Xenopus tropicalis rpl13 – 60S ribosomal protein L13

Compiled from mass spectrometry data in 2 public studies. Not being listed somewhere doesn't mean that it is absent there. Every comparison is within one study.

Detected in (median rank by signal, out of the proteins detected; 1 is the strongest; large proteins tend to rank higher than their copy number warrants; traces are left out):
embryo: no. 260 of 1900 (1 study)
toe tip with claw: no. 480 of 2100 (1 study)
toe tip: no. 730 of 2300 (1 study)
back skin: no. 710 of 2100 (1 study)

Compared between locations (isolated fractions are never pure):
clawed inner toe tips vs back skin [Xenopus tropicalis]: 2.1-fold higher (n=3)